Gfer – FAD-linked sulfhydryl oxidase ALR, Mus musculus

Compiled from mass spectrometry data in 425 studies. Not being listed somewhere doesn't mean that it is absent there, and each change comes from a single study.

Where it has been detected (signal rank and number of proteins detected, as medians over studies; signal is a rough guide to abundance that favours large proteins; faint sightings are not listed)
• hepatoma cells [no. 570 of 8600 (1 study)]
• intestinal crypts [no. 540 of 4100 (1 study)]
• hepatocytes [no. 630 of 3900 (5 studies, 230 to 2700)]
• primary hepatocytes [no. 840 of 4900 (2 studies, 400 to 1300)]
• mini-oocytes [no. 970 of 6000 (1 study)]
• glomerulus [no. 1100 of 7400 (2 studies, 970 to 1200)]
• intestinal epithelial cells [no. 1300 of 7300 (1 study)]
• MII oocytes [no. 1200 of 5200 (2 studies, 1000 to 1300)]
• orthotopic ovarian tumor [no. 510 of 930 (1 study)]
• late 2-cell embryo [no. 1200 of 5200 (2 studies, 970 to 1500)]
• full-grown oocytes [no. 960 of 3200 (2 studies, 860 to 1100)]
• late 1-cell embryo [no. 1300 of 5200 (2 studies, 1100 to 1500)]
• pancreas [no. 1700 of 7400 (2 studies, 1400 to 1900)]
• intestine [no. 1800 of 7800 (2 studies, 1500 to 2000)]
• right ventricle [no. 1500 of 4900 (3 studies, 1400 to 1800)]
• left ventricle [no. 1500 of 4900 (4 studies, 1300 to 1800)]
• Paneth cells (Mus musculus with Salmonella enterica) [no. 1500 of 4600 (1 study)]
• kidney tubules [no. 1700 of 6100 (2 studies, 1600 to 1800)]
• heart [no. 1400 of 4200 (24 studies, middle half 1200 to 2200)]
• liver [no. 1600 of 5100 (76 studies, middle half 1200 to 1800)]
• pancreatic cancer organoids [no. 1600 of 5100 (1 study)]
• morula [no. 1500 of 4300 (2 studies, 1100 to 1800)]
• large intestine [no. 2000 of 7300 (1 study)]
• 8-cell embryo [no. 1400 of 3900 (2 studies, 1300 to 1600)]
• Paneth cells [no. 1600 of 4600 (1 study)]
• heart left ventricle [no. 1500 of 4200 (1 study)]
• blastocyst [no. 1600 of 4400 (3 studies, 1300 to 1700)]
• germinal vesicle oocytes [no. 1500 of 3800 (2 studies, 1000 to 2000)]
• type II pneumocytes [no. 990 of 1600 (1 study)]
• immortalized bone marrow-derived macrophages [no. 1600 of 4300 (4 studies, 1300 to 2400)]
• soleus muscle [no. 1700 of 4500 (6 studies, 1000 to 2500)]
• activated CD4+ T cells [no. 1700 of 4600 (2 studies, 1600 to 1800)]
• gonadal white adipocytes [no. 2200 of 7600 (1 study)]
• left atrium [no. 1800 of 5300 (2 studies, 1200 to 2500)]
• right atrium [no. 1900 of 5500 (2 studies, 1300 to 2600)]
• 1-cell embryo [no. 1300 of 2500 (1 study)]
• skeletal muscle fibers [no. 1100 of 1800 (1 study)]
• pluripotent stem cells [no. 2200 of 7000 (1 study)]
• BMA3.1A7 cells [no. 2000 of 5500 (1 study)]
• brown adipose tissue [no. 2000 of 5300 (6 studies, 1200 to 2800)]
• gonadal adipose tissue [no. 2200 of 6400 (1 study)]
• gastrocnemius muscle [no. 1700 of 3800 (4 studies, 820 to 2200)]
• visceral adipose tissue [no. 2200 of 6300 (2 studies, 1300 to 3000)]
• sperm [no. 1800 of 4200 (3 studies, 1600 to 2600)]
• J774A.1 cells [no. 2100 of 5900 (1 study)]
• kidney [no. 2000 of 5200 (19 studies, middle half 1700 to 2300)]
• cortical GFP-negative cells [no. 1900 of 4700 (1 study)]
• peritoneal macrophages [no. 2300 of 6800 (1 study)]
• diaphragm [no. 2200 of 6100 (1 study)]
• small intestine [no. 2000 of 5200 (1 study)]
• skeletal muscle [no. 1700 of 3800 (7 studies, 1200 to 3100)]
• olfactory bulb [no. 1700 of 3600 (1 study)]
• podocytes [no. 2500 of 7400 (1 study)]
• pancreatic cancer cells [no. 2500 of 7100 (1 study)]
• Hepa 1-6 cells [no. 2300 of 6100 (2 studies, 1300 to 3300)]
• naive CD4+ T cells [no. 1900 of 4200 (2 studies, 1700 to 2100)]
• tibialis anterior muscle [no. 1500 of 2400 (2 studies, 1000 to 1900)]
• GT1-7 cells [no. 1900 of 4200 (1 study)]
• oocytes [no. 1800 of 3700 (3 studies, 1400 to 2700)]
• small cell lung cancer cells [no. 2300 of 5700 (1 study)]
• Purkinje cells [no. 1600 of 2600 (1 study)]
• thalamus [no. 2900 of 8800 (1 study)]
• hypothalamus [no. 2400 of 6300 (5 studies, 1300 to 2900)]
• bone marrow inflammatory monocytes [no. 2500 of 6700 (1 study)]
• 2-cell embryo [no. 1500 of 2200 (1 study)]
• cerebellum [no. 2400 of 6000 (7 studies, 1600 to 3800)]
• cecum [no. 2000 of 4200 (1 study)]
• Y1 cells [no. 1800 of 3400 (1 study)]
• nucleus accumbens [no. 2300 of 5400 (1 study)]
• adipose tissue [no. 2500 of 6500 (1 study)]
• pancreatic epithelial cells [no. 2400 of 5400 (1 study)]
• kidney medullary cells [no. 2100 of 4200 (1 study)]
• muscle-tendon junction [no. 1900 of 3400 (1 study)]
• sublingual gland [no. 2000 of 3900 (1 study)]
• epididymal white adipose tissue [no. 2400 of 5500 (4 studies, 760 to 3000)]
• bone marrow-derived macrophages [no. 2600 of 6200 (5 studies, 2000 to 4300)]
• reprogrammed hepatocytes [no. 2000 of 3800 (1 study)]
• muscle [no. 1900 of 3500 (1 study)]
• submandibular gland [no. 2000 of 3900 (1 study)]
• brain endothelial cells [no. 2200 of 4300 (3 studies, 1900 to 2300)]
• retina [no. 2600 of 6100 (3 studies, 1100 to 3500)]
• Hoxb8-derived macrophages [no. 2200 of 4300 (1 study)]
• spinal cord [no. 2500 of 5400 (2 studies, 1800 to 3200)]
• primary myoblasts [no. 2400 of 5000 (2 studies, 2000 to 2900)]
• BV-2 cells [no. 2700 of 6200 (3 studies, 620 to 3600)]
• pancreatic islets [no. 2900 of 7200 (2 studies, 2500 to 3300)]
• subcutaneous adipose tissue [no. 2700 of 6200 (2 studies, 2400 to 3100)]
• quadriceps muscle [no. 2200 of 4200 (2 studies, 2000 to 2500)]
• oocytes and preimplantation embryos [no. 1800 of 2600 (1 study)]
• subcutaneous white adipose tissue [no. 2700 of 6100 (3 studies, 2100 to 2700)]
• hippocampus [no. 2600 of 5500 (19 studies, middle half 2400 to 3500)]
• striatum [no. 2600 of 5700 (5 studies, 2300 to 4900)]
• cortex [no. 2600 of 5400 (2 studies, 2300 to 2900)]
• colon [no. 3100 of 7500 (5 studies, 1800 to 4900)]
• microglia [no. 2800 of 6000 (7 studies, 1900 to 4100)]
• muscle stem cells [no. 3000 of 6900 (1 study)]
• spermatocytes [no. 3000 of 7000 (1 study)]
• brain [no. 2900 of 6600 (23 studies, middle half 2600 to 3700)]
• aorta [no. 2500 of 4600 (2 studies, 2400 to 2500)]
• stomach [no. 3200 of 7700 (3 studies, 2400 to 4700)]
• cardiomyocytes [no. 2800 of 5800 (2 studies, 2400 to 3300)]
• dentate gyrus [no. 2300 of 3800 (2 studies, 1900 to 2700)]
• splenic red pulp macrophages [no. 3000 of 6400 (1 study)]
• CGR8 cells [no. 2900 of 6000 (1 study)]
• lung adenocarcinoma cells [no. 2800 of 5500 (1 study)]
• blood myeloid cells [no. 2900 of 6000 (1 study)]
• kidney glomerulus [no. 3600 of 8800 (1 study)]
• embryonic stem cells [no. 2700 of 5000 (20 studies, middle half 2000 to 3100)]
• spinal cord stem cell cultures [no. 3400 of 7700 (1 study)]
• Pfa1 cells [no. 2500 of 4100 (1 study)]
• cerebral cortex [no. 3200 of 6600 (9 studies, middle half 2600 to 3600)]
• ovary [no. 3300 of 6900 (2 studies, 2800 to 3700)]
• CD4+ T cells [no. 3300 of 7100 (7 studies, 2500 to 4400)]
• liver-recruited macrophages [no. 2700 of 4600 (1 study)]
• C2C12 myotubes [no. 2900 of 5300 (2 studies, 2300 to 3400)]
• gastruloids [no. 2800 of 5000 (1 study)]
• T cells [no. 3200 of 6800 (2 studies, 2900 to 3600)]
• colon epithelial cells [no. 3000 of 5800 (2 studies, 1500 to 4500)]
• small intestine epithelium [no. 2600 of 4200 (2 studies, 2300 to 2900)]
• MutuDC cells [no. 3200 of 6400 (1 study)]
• cortico-hippocampal neurons [no. 2400 of 3800 (1 study)]
• spleen [no. 3600 of 8100 (7 studies, 2200 to 4300)]
• RAW264.7 cells [no. 3000 of 5500 (2 studies, 2600 to 3300)]
• AML12 cells [no. 3000 of 5600 (2 studies, 2000 to 4000)]
• lung fibroblasts [no. 3400 of 7100 (1 study)]
• colon epithelium (Mus musculus with Citrobacter rodentium) [no. 3200 of 6300 (1 study)]
• MEF cells [no. 2900 of 5100 (1 study)]
• cultured microglia [no. 3400 of 7000 (1 study)]
• skin fibroblasts [no. 3100 of 5400 (1 study)]
• corpus callosum [no. 3000 of 5100 (2 studies, 2900 to 3100)]
• immortalized macrophages [no. 3000 of 4900 (1 study)]
• circle of Willis [no. 2700 of 4000 (1 study)]
• astrocytes [no. 3500 of 6800 (2 studies, 3400 to 3500)]
• lung [no. 3500 of 6800 (10 studies, middle half 2700 to 3700)]
• lymph node T cells [no. 3600 of 7000 (1 study)]
• LLC cells [no. 3100 of 5500 (1 study)]
• frontal cortex [no. 2800 of 4200 (1 study)]
• IMG microglial cells [no. 3800 of 7700 (2 studies, 3300 to 4200)]
• colon (Mus musculus with Citrobacter rodentium) [no. 3000 of 4700 (1 study)]
• embryonic fibroblasts [no. 3500 of 6500 (15 studies, middle half 2700 to 3900)]
• cortical neurons [no. 3700 of 6900 (3 studies, 3100 to 4600)]
• marginal zone B cells [no. 3100 of 4900 (1 study)]
• splenic marginal zone B cells [no. 3100 of 4900 (1 study)]
• NIH-3T3 cells [no. 3700 of 6800 (3 studies, 3300 to 4600)]
• intestinal organoids [no. 3000 of 4600 (1 study)]
• cortical astrocytes [no. 3600 of 6500 (1 study)]
• macrophages [no. 3300 of 5500 (2 studies, 2900 to 3800)]
• round spermatids [no. 3600 of 6100 (2 studies, 3400 to 3700)]
• CD8+ T cells [no. 3800 of 6900 (9 studies, middle half 3500 to 3900)]
• activated splenocytes [no. 3200 of 5000 (1 study)]
• preosteoclasts [no. 3400 of 5600 (1 study)]
• activated B cells [no. 4000 of 7800 (2 studies, 3900 to 4200)]
• B cells [no. 3600 of 6000 (1 study)]
• retinal progenitor cells [no. 3200 of 4700 (1 study)]
• midbrain [no. 3300 of 5100 (1 study)]
• spleen B cells [no. 3600 of 5900 (2 studies, 3500 to 3700)]
• dorsal root ganglion [no. 4400 of 8800 (2 studies, 4300 to 4600)]
• spinal cord macrophages [no. 4300 of 8400 (1 study)]
• sciatic nerve [no. 4000 of 7000 (3 studies, 4000 to 4100)]
• mast cells [no. 3900 of 6600 (1 study)]
• neuroblastoma tumor [no. 4400 of 8200 (2 studies, 2700 to 6100)]
• blood progenitor cells [no. 4400 of 8300 (1 study)]
• distal colon [no. 3800 of 6000 (1 study)]
• hippocampal neurons [no. 4200 of 7300 (2 studies, 4000 to 4400)]
• MIN6 cells [no. 4500 of 8300 (1 study)]
• cardiac outflow tract [no. 4000 of 6200 (1 study)]
• NSC-34 cells [no. 4000 of 6300 (1 study)]
• proximal colon [no. 3900 of 5900 (1 study)]
• AML cells [no. 3900 of 5600 (1 study)]
• E0771 cells [no. 4100 of 6000 (1 study)]
• testis [no. 5000 of 8600 (3 studies, 4100 to 5200)]
• N9 microglia [no. 4300 of 6300 (1 study)]
• posterior presomitic mesoderm [no. 4600 of 7400 (1 study)]
• cytotoxic T cells [no. 4500 of 6700 (2 studies, 4400 to 4600)]
• prefrontal cortex [no. 4500 of 6400 (1 study)]
• somites [no. 4900 of 7500 (1 study)]
• hematopoietic progenitor cells [no. 4600 of 6600 (1 study)]
• Th2 cells [no. 4800 of 7200 (2 studies, 4700 to 5000)]
• fibroblasts [no. 5200 of 7900 (1 study)]
• anterior presomitic mesoderm [no. 5100 of 7500 (1 study)]
• spermatogonia [no. 5000 of 7300 (1 study)]
• glomeruli [no. 6200 of 9700 (1 study)]

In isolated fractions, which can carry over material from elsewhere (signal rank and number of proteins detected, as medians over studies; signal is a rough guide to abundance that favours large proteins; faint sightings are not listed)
• heart, mitochondria [no. 510 of 2400 (2 studies, 380 to 650)]
• primary hepatocytes, culture medium [no. 590 of 2900 (1 study)]
• liver, cytoplasm [no. 1100 of 6600 (1 study)]
• kidney, nuclear extract [no. 1300 of 7200 (1 study)]
• hepatic stellate cells, membranes [no. 1100 of 3900 (1 study)]
• liver, nuclear extract [no. 1500 of 6500 (1 study)]
• small intestinal epithelial cells, membranes [no. 1600 of 6400 (1 study)]
• gonadal white adipocytes, culture medium [no. 1700 of 6900 (1 study)]
• bone marrow, membranes [no. 2100 of 8500 (1 study)]
• brain microvessels, microvascular fragments [no. 2600 of 9100 (1 study)]

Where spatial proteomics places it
• mitochondrion [liver, E14TG2a cells]

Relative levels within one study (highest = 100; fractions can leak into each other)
• kidney 100, lung 79, spleen 52, thymus 34
• microglia 100, BV-2 cells 82, cultured microglia 39
• liver 100, kidney 85, brain 51
• kidney 100, liver 80, heart 72, brain 54, down to bone marrow 8
• dorsal spinal cord 100, dorsal root ganglion 42, sciatic nerve 42
• fractions of 4T1 cells: motile vesicles 100, blebbisomes 40, large extracellular vesicles 12, 2800 g pellet 11

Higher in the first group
• anti-IgM + IL-4 (40 h) vs naive [B cells purified from lymph nodes of adult C57BL/6 mice]: 1.7-fold (n=3)
• 4 weeks vs 1 week of age [brain of C57BL/6J mice]: 2.4-fold (n=9)
• CD3/CD28 activation for 48 h vs non-stimulated, empty vector [primary CD4+ T cells from mice transduced with an empty vector]: 1.7-fold (n=4)
• wild-type C. rodentium-attached cells (6 dpi) vs uninfected [EpCAM+ colonic epithelial cells sorted from distal colon of C57BL/6 mice]: 1.5-fold (n=3)
• C. rodentium-attached vs non-attached cells, wild-type infection at 6 dpi [EpCAM+ colonic epithelial cells sorted from distal colon of C57BL/6 mice]: 1.9-fold (n=3)
• CYLD-deficient vs wild-type, day 3 of reprogramming [mouse embryonic fibroblasts and early iPSC colonies during reprogramming with Yamanaka factors]: 1.9-fold (n=3)
• CYLD-deficient vs wild-type, day 4 of reprogramming [mouse embryonic fibroblasts and early iPSC colonies during reprogramming with Yamanaka factors]: 1.6-fold (n=3)
• cycloheximide (9 h) vs untreated (9 h) [cultured early preimplantation embryos of mice]: 2.3-fold (n=2)
• Lonp1 siRNA knockdown (48 h) vs non-targeting siRNA [immortalized mouse embryonic fibroblasts]: 2.7-fold (n=3)
• Lonp1 siRNA knockdown vs non-targeting siRNA, both in Clpp knockout cells [immortalized mouse embryonic fibroblasts]: 1.9-fold (n=3)
• COX10 knockout vs wild type [gastrocnemius muscle of adult male mice]: 2.1-fold (n=3)
• Ssbp1 knockout vs control [ultrapure mitochondria isolated from hearts of 11-week-old mice]: 2-fold (n=5)
• Ssbp1 knockout vs control [ultrapure mitochondria isolated from hearts of 17-week-old mice]: 2.3-fold (n=5)
• Polrmt knockout vs control [Percoll-purified mitochondria from hearts of mice]: 2.1-fold (n=9)
• Tfam knockout vs control [Percoll-purified mitochondria from hearts of mice]: 2.6-fold (n=2)
• Mterf4 knockout vs control [Percoll-purified mitochondria from hearts of mice]: 2-fold (n=4)
• Lrpprc knockout vs control [Percoll-purified mitochondria from hearts of mice]: 2.3-fold (n=3)
• Twnk knockout vs control [Percoll-purified mitochondria from hearts of mice]: 1.7-fold (n=3)
• 4 weeks vs 1 week of age [kidney of C57BL/6J mice]: 3.3-fold (n=10)
• IMT vs vehicle, both on a high-fat diet [liver tissue of adult male C57BL/6N mice on a high-fat diet]: 1.7-fold (n=3)
• IMT vs vehicle, both on a chow diet [ultrapure mitochondria isolated from liver of adult male C57BL/6N mice on a chow diet]: 1.5-fold (n=3)
• 4 weeks vs 1 week of age [liver of C57BL/6J mice]: 1.7-fold (n=10)
• liver-specific Lonp1 knockout vs wild type [liver of mice]: 1.8-fold (n=3)
• postnatal day 21 vs day 15 [oocytes isolated from mouse ovaries]: 1.5-fold (n=6)
• overfeeding-induced obesity vs ad libitum obesity [conditioned medium from ex vivo cultured perigonadal adipose tissue of adult male C57BL/6J mice]: 1.9-fold (n=5)
• cold (5 °C) vs thermoneutral (30 °C), 3 weeks [subcutaneous white adipose tissue of male C57BL/6J mice]: 2-fold (n=5)

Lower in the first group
• sorafenib vs DMSO [C2C12 mouse myotubes]: 2.3-fold (n=3)
• Citrobacter rodentium infection (14 days) vs uninfected, in epithelial Dhps-deleted mice [isolated colonic epithelial cells of mice]: 3.1-fold (n=3)
• Usp30 knockout vs wild type, both restimulated with anti-CD3 for 4.5 h [in vitro activated cytotoxic T lymphocytes from mouse, maintained in IL-2]: 5.5-fold (n=4)
• Usp30 knockout vs wild type, both restimulated with anti-CD3 for 4.5 h plus cycloheximide [in vitro activated cytotoxic T lymphocytes from mouse, maintained in IL-2]: 6.9-fold (n=4)
• day 3 vs day 0 of reprogramming, wild-type [mouse embryonic fibroblasts and early iPSC colonies during reprogramming with Yamanaka factors]: 1.8-fold (n=3)
• serum/LIF steady state vs 2iL ground state [mouse E14Tg2a embryonic stem cells]: 2.4-fold (n=3)
• 2iL to serum/LIF for 7 days vs 2iL [mouse E14Tg2a embryonic stem cells]: 1.6-fold (n=3)
• 50 nM rapamycin (40 h) vs DMSO in control cells [mouse EPP2 pancreatic cancer cells with doxycycline-induced Cas9]: 1.6-fold (n=5)
• 96 h vs 0 h [mouse embryonic stem cell-derived gastruloids]: 1.6-fold (n=3)
• 120 h vs 0 h [mouse embryonic stem cell-derived gastruloids]: 1.6-fold (n=3)
• medium from Atg7 knockout adipocytes vs medium from wild type adipocytes, both on high-fat diet [medium conditioned for 24 h by gonadal white adipose tissue adipocytes from high-fat-diet-fed mice]: 1.9-fold (n=4)
• LPS (6 h) vs untreated, in MARCKS knockout cells [immortalized mouse macrophages with CRISPR MARCKS knockout]: 1.9-fold (n=3)
• LPS (24 h) vs untreated, in MARCKS knockout cells [immortalized mouse macrophages with CRISPR MARCKS knockout]: 1.8-fold (n=3)
• unilateral ureteral obstruction vs sham operation [kidney of adult mice]: quantified only in Sham (n=5)
• late 1-cell embryos vs MII oocytes [late 1-cell embryos of B6D2F1 mice vs metaphase II oocytes of B6D2F1 mice]: 1.7-fold (n=2)
• DEN-induced tumor vs nontumor tissue of DEN-treated mice [mitochondria isolated from liver of adult C3H/HeJ mice]: 1.7-fold (n=9)
• CCl4 vs olive oil control [liver of male C57BL/6 mice]: 1.4-fold (n=3)
• 450 mOsm/l medium vs 350 mOsm/l control, both at 37 °C [quiescent primary lung fibroblasts from mice, grown to confluence in culture]: 1.4-fold (n=2)
• 32 °C vs 37 °C, both in 350 mOsm/l medium [quiescent primary lung fibroblasts from mice, grown to confluence in culture]: 1.3-fold (n=2)
• beta-cell Vps41 knockout vs floxed control [pancreatic islets of female mice]: 2.3-fold (n=3)

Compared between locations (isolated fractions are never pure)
• MoVes vs large EVs [extracellular vesicles from mouse 4T1 breast cancer cells]: 6.9-fold higher (n=3)
• GFP-positive interneurons vs GFP-negative cells, both sham [Mus musculus]: 2-fold lower (n=6)
• dorsal spinal cord vs dorsal root ganglia [Mus musculus]: 2.4-fold higher (n=6)
• kidney vs liver [Mus musculus mitochondria]: 3.9-fold higher (n=5)
• kidney vs brain [Mus musculus]: 1.6-fold higher (n=2)
• left atrium vs left ventricle [heart tissue of mice]: 1.9-fold lower (n=3)
• liver vs brain [Mus musculus]: 1.9-fold higher (n=2)
• lung vs liver [Mus musculus membranes]: quantified only in Liver untreated (n=3)
• lung vs liver, ZT7 [Mus musculus nuclear extract]: 1.6-fold lower (n=3)
• lung vs liver, ZT10 [Mus musculus nuclear extract]: 4.4-fold lower (n=3)
• right atrium vs right ventricle [heart tissue of mice]: 1.7-fold lower (n=3)
• tendon vs central muscle [soleus muscle of mice, dissected into parts]: 2.8-fold lower (n=4)
• thymus vs spleen [Mus musculus]: 1.8-fold lower (n=3)